WDR55 (WD repeat-containing protein 55), Arabidopsis thaliana [O80775]

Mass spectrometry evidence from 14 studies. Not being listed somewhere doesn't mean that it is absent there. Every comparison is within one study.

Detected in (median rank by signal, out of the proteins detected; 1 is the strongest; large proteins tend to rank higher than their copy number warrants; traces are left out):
- root | #3000 of 6600 (3 studies, 2800 to 4300)
- cell suspension culture | #2800 of 4800 (1 study)
- seed | #3600 of 7800 (1 study)
- seedling | #3200 of 6000 (4 studies, 1700 to 3600)

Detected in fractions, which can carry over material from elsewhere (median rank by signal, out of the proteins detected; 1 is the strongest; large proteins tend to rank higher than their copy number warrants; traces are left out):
- cell suspension culture, soluble fraction | #600 of 6000 (1 study)

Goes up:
- imbibed (48 h) vs after-ripened seeds, monosomal fraction, in seeds of Arabidopsis thaliana accession Cvi-0: 2.1x (n=3)
- 150 mM NaCl for 2 days vs untreated, in Col-0, in seedlings of Arabidopsis thaliana Col-0: 1.6x (n=3)
- carbon starvation vs control with carbon, in Arabidopsis thaliana Col-0 plants: 1.7x (n=4)
- carbon starvation vs control with carbon, in atg5 knockout, in Arabidopsis thaliana plants: 1.9x (n=4)

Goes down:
- nitrogen starvation vs control with nitrogen, in atg7 knockout, in Arabidopsis thaliana plants: 2.5x (n=4)
- nitrogen starvation vs control with nitrogen, in atg8 nine-gene mutant, in Arabidopsis thaliana plants: 2.6x (n=4)

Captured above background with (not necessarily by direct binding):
- CASP1-TurboID vs plasma membrane TurboID (SYP122), in streptavidin pull-downs from roots of Arabidopsis thaliana seedlings fed biotin: quantified only in CASP1-TurboID (n=3)